Title: rswl (Mitochondrial ribonuclease P protein 1 homolog) in Drosophila melanogaster

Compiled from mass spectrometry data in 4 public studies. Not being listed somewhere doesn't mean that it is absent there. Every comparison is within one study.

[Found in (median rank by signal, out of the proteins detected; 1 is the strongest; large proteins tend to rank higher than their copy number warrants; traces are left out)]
larva — no. 3000 of 5000 (1 study)
prepupa — no. 4300 of 6900 (1 study)

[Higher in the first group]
Drosophila S2R+ cells | Fl(2)d knockdown vs lacZ control knockdown | 1.6-fold (n=4)

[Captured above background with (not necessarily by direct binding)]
anti-GFP pull-downs from ovaries of transgenic Drosophila melanogaster flies | Vasa-GFP pull-down vs GFP alone | quantified only in Vasa (n=3)
oligo-dT polyA+ RNA pull-downs from Drosophila S2 cells | UV crosslinked vs non-crosslinked | 3.5-fold (n=3)